DNA excision repair protein ERCC-6-like (ercc6l.L) in Xenopus laevis [A0A1L8F6K3]

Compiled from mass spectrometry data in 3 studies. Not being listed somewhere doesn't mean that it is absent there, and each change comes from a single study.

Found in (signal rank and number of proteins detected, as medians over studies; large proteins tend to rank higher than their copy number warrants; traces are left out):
oocytes	#2200 of 5100 (1 study)

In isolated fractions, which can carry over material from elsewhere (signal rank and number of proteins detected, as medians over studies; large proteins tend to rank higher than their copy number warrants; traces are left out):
egg extract, chromatin	#290 of 1200 (1 study)

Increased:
chromatin-bound proteins from sperm chromatin incubated in Xenopus laevis egg extract | Polk depletion vs mock depletion, on UV-C treated sperm chromatin | 2.1× (n=4)
chromatin-bound proteins from sperm chromatin incubated in Xenopus laevis egg extract | Rev1 depletion vs mock depletion, on UV-C treated sperm chromatin | 1.7× (n=4)

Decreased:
Xenopus laevis A6-MCI kidney epithelial cells (inducible Multicilin) | dexamethasone (72 h) vs not induced | quantified only in not induced (n=3)